Escherichia coli malZ (Maltodextrin glucosidase)

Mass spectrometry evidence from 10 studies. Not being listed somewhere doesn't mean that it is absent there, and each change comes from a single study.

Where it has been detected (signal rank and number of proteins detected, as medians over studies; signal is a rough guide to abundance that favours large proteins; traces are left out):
- cultured cells: no. 1300 of 2100 (7 studies, 540 to 1700)
- cultured cells (Escherichia coli with Escherichia virus T7): no. 1900 of 2700 (1 study)

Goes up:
- OOPS interphase (protein-RNA adducts) from UV-cross-linked Escherichia coli K-12 DH5α cells grown in M9LB medium; exponential phase vs lag phase: 1.4x (n=3)
- Escherichia coli K-12 MG1655 cultures; lon E240K suppressor vs rnpA49 parent, both at 30 C: 1.4x (n=2)
- Escherichia coli K-12 MG1655 cultures; lon E240K suppressor vs rnpA49 parent, both at 40 C: 1.6x (n=2)
- Escherichia coli K-12 MG1655 cultures; 5x rnpA49 amplification vs rnpA49 parent, both at 30 C: 1.8x (n=2)
- engineered formatotrophic Escherichia coli K4 strains carrying the mevalonate pathway plasmid; evolved K4Me1 vs K4e parental strain, during mevalonate production: quantified only in K4Me1 (n=4)

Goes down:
- uropathogenic Escherichia coli CFT073 cells grown in MOPS glucose minimal medium; aerobic vs anaerobic growth, wild type: 1.8x (n=3)
- OOPS interphase (protein-RNA adducts) from UV-cross-linked Escherichia coli K-12 DH5α cells grown in M9LB medium; early stationary phase vs exponential phase: 1.4x (n=3)